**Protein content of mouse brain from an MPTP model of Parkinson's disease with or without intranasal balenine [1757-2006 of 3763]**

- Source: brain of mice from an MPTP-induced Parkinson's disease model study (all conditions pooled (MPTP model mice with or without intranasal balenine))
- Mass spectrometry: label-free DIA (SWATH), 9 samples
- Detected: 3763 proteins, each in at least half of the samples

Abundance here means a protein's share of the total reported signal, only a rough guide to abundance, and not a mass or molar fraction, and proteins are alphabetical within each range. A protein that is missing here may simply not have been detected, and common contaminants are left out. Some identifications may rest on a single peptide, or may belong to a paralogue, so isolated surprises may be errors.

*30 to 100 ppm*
- Acbd3
- Aco1
- Acsf2
- Actn4
- Afg3l2
- Agap2
- Agfg2
- Akr1b7
- Aldh18a1
- Anks1b
- Anln
- Apod
- Arf3
- Arfgap2
- Arl2
- Aspscr1
- Atat1
- Atp1b3
- Atp2b4
- Atp6v0d1
- B2m
- Bcar1
- Bcas3
- Bles03
- Blmh
- Bmerb1
- Bod1l/Bod1
- Borcs6
- Bsdc1
- Cadps2
- Cars1
- Cbs
- Ccar2
- Ccdc92
- Cd34
- Cd9
- Cds2
- Cep170
- Chp1
- Ciapin1
- Cisd3
- Ckap5
- Clpb
- Clvs1/Clvs2
- Cmas
- Cnn3
- Cntn2
- Coa7
- Coasy
- Cox17
- Cpox
- Cryl1
- Cstf2
- Cx3cl1
- Cxadr
- Dcps
- Ddc
- Ddx3y/D1Pas1/Ddx3x/…
- Ddx42
- Dek
- Dhrs4
- Diras1
- Dlgap4
- Dnajb1
- Dnajb4
- Dpp10
- Dr1
- Dtna
- Ehd1
- Eif1b/Eif1
- Eif3i
- Eif4g1
- Endog
- Enoph1
- Epha4
- Eps15l1
- Etf1
- Exoc7
- Fam131b
- Fam169a
- Fdx2
- Fnbp1
- Fyn/Src/Yes1
- Gal
- Gamt
- Gas7
- Gclc
- Get4
- Ggt7
- Gmpr2
- Gnai3
- Gnaz
- Gnb4
- Gns
- Gpr37l1
- Gprin3
- Gstk1
- H2bc21/H2bc14/Hist1h2bp/…
- Haghl
- Hap1
- Hapln2
- Hdac2
- Hmgb3
- Hnrnpc
- Hnrnpl
- Hnrnpll
- Hnrnpul2
- Hook3
- Hp1bp3
- Hpcal1
- Ift22
- Igsf11
- Ipcef1
- Kars1
- Kif1b/Kif1a
- Kpnb1
- Lamp1
- Lamtor2
- Larp1
- Lsm4
- Ly6h
- Macrod2
- Magi1
- Maoa
- Mblac2
- Mccc2
- Mcfd2
- Mecp2
- Mecr
- Micos13
- Mindy2
- Mocs2
- Mrpl38
- Mrpl53
- Mrps23
- Mrps6
- Mrrf
- Mrtfb
- Mtco2
- Nae1
- Nans
- Ndufa11
- Ndufa9
- Ndufaf1
- Ndufb5
- Nectin1
- Nisch
- Nlgn2
- Nln
- Nme3
- Npy
- Nrxn1
- Nudcd2
- Nudcd3
- Nudt2
- Nudt21
- Nudt5
- Nudt9
- Omp
- Oplah
- Osbp
- Oxnad1
- Pakap
- Pcbp3
- Pck2
- Pcsk2
- Pdcd10
- Pdcd6
- Pdk1
- Pdk3
- Pex19
- Pfas
- Pgd
- Plekhh2
- Plin3
- Plppr3
- Plxnb2
- Ppp1r14c
- Ppp6c
- Prkacb
- Prkar1b
- Psmd11
- Psmd13
- Psmd5
- Psmf1
- Ptpn5
- Rasal1
- Rbbp7
- Rbm14
- Rbmx/Rbmxl1
- Reep5
- Rftn2
- Rgs14
- Rhog
- Rilpl1
- Rmdn3
- Rnf126
- Rpap3
- Rpe
- Rpl37a
- Rpl39
- Ruvbl2
- Sae1
- Sdhaf2
- Sec22b
- Selenoo
- Sephs1
- Serpina1e/Serpina1a/Serpina1b/…
- Sez6l
- Sh3bgrl2
- Sik3
- Slc2a1
- Smap
- Smap2
- Snap29
- Snrpc
- Snrpd1
- Snx4
- Snx6
- Spon1
- Spryd4
- Sqstm1
- Srpk2
- Stk24
- Stmn3
- Synrg
- Syt12
- Tacc1
- Tia1/Tial1
- Timm44
- Tiprl
- Tmx3
- Tomm34
- Trappc3
- Triap1
- Trim32
- Trir
- Tsg101
- Tstd3
- Ttc9
- Uap1l1/Uap1
- Ube2d1
- Ube2g2
- Ubqln4
- Usp9x
- Washc1
- Wdr7
- Wnk1
- Ythdf3/Ythdf1
- Znf207